# Gallus gallus CPQ – Carboxypeptidase Q

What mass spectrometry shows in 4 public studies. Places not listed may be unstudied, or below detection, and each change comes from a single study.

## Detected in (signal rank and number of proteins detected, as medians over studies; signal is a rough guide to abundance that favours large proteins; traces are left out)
* liver: rank 2700 of 5300 (1 study)
* bursa of Fabricius (Gallus gallus with Reticuloendotheliosis virus): rank 3200 of 5600 (1 study)

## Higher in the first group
* day 15 vs day 1 of chondrogenic culture [chondrogenic micromass cultures from chicken embryonic limb bud chondroprogenitor cells]: 6.3-fold (n=3)
* day 6 vs day 1 of chondrogenic culture [chondrogenic micromass cultures from chicken embryonic limb bud chondroprogenitor cells]: 5.4-fold (n=3)

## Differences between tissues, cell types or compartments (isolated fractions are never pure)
* migrasomes (collagen) vs cell body [Gallus gallus embryo cells]: 2.2-fold higher (n=3)
* migrasomes (trypsin) vs cell body [Gallus gallus embryo cells]: 2.1-fold higher (n=2)